Gallus gallus A0A1D5PDJ8 Corrinoid adenosyltransferase

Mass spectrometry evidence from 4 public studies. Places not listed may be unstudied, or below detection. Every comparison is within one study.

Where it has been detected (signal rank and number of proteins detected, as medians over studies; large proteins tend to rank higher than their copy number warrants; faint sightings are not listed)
  DT40 cells  #1800 of 6100 (1 study)
  midbrain  #2500 of 5800 (1 study)

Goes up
  chondrogenic micromass cultures from chicken embryonic limb bud chondroprogenitor cells | day 15 vs day 1 of chondrogenic culture | 2.1x (n=3)
  chondrogenic micromass cultures from chicken embryonic limb bud chondroprogenitor cells | day 6 vs day 1 of chondrogenic culture | 2.3x (n=3)

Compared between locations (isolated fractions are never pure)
  Gallus gallus embryo cells | migrasomes (trypsin) vs cell body | 1.6x higher (n=2)